Erythrocyte membrane protein band 4.1 (EPB41) in Chlorocebus sabaeus

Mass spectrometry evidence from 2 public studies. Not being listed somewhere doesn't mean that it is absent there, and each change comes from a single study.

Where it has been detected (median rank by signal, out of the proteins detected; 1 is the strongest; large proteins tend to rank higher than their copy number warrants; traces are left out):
- COS-7 cells: #2600 of 7900 (1 study)
- Vero E6 cells (Chlorocebus sabaeus with Severe acute respiratory syndrome coronavirus 2): #3400 of 6100 (1 study)
- Vero E6 cells: #3600 of 6100 (1 study)